# Tc00.1047053510247.10 (R27-2 protein, putative) in Trypanosoma cruzi

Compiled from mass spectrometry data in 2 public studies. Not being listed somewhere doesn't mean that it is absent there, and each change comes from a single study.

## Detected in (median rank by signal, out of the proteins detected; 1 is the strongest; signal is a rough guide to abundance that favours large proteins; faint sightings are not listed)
- amastigotes — #41 of 4700 (1 study)
- epimastigotes — #78 of 7500 (1 study)
- trypomastigotes — #200 of 3400 (1 study)
- cultured cells — #1200 of 3200 (1 study)
- cultured cells (Trypanosoma cruzi with Rattus norvegicus) — #1800 of 3100 (1 study)

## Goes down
- metacyclic trypomastigotes vs epimastigotes, in Trypanosoma cruzi Sylvio X10 metacyclic trypomastigotes purified from culture vs Trypanosoma cruzi Sylvio X10 epimastigotes from axenic culture: 4.8x (n=4)
- amastigotes vs epimastigotes, in Trypanosoma cruzi Sylvio X10 amastigotes purified from infected H9-C2 cardiomyocyte cultures vs Trypanosoma cruzi Sylvio X10 epimastigotes from axenic culture: 2x (n=4)
- cell-derived trypomastigotes vs epimastigotes, in Trypanosoma cruzi Sylvio X10 cell culture-derived trypomastigotes from infected H9-C2 cardiomyocyte cultures vs Trypanosoma cruzi Sylvio X10 epimastigotes from axenic culture: 4.8x (n=4)